## Dagla (Diacylglycerol lipase-alpha), Rattus norvegicus

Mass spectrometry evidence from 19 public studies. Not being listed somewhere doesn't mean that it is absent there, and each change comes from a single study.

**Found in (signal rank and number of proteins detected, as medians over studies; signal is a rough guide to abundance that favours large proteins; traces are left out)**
cerebellum molecular layer	rank 710 of 5100 (1 study)
cerebellar white matter	rank 1400 of 4900 (1 study)
frontal cortex	rank 1900 of 5800 (2 studies, 1500 to 2200)
medial prefrontal cortex	rank 1900 of 4500 (1 study)
hippocampus	rank 2100 of 4800 (7 studies, 1000 to 2700)
brain	rank 1900 of 3700 (4 studies, 1500 to 2200)
lateral septum	rank 1900 of 3800 (1 study)
nucleus accumbens	rank 3100 of 5900 (2 studies, 1900 to 4300)
INS-1E cells	rank 7000 of 10000 (1 study)

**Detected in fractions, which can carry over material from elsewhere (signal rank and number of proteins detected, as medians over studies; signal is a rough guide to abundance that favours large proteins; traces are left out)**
frontal cortex, synaptosomes	rank 990 of 6700 (1 study)
hippocampus, synaptoneurosomes	rank 1000 of 3800 (1 study)

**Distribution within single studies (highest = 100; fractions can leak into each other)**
fractions of INS-1E cells: nucleus 100, membranes 28, whole 17

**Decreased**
NHE6 knockout vs wild type, in hippocampus of 8.5-month-old male rats: 1.7-fold (n=7)

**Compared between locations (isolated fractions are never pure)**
defect callus with scaffold vs contralateral bone, diabetic rats, 21 days, in femoral bone tissue of rats: 1.7-fold higher (n=4)
nucleus vs total lysate, in Rattus norvegicus INS-1E cells: 5.4-fold higher (n=3)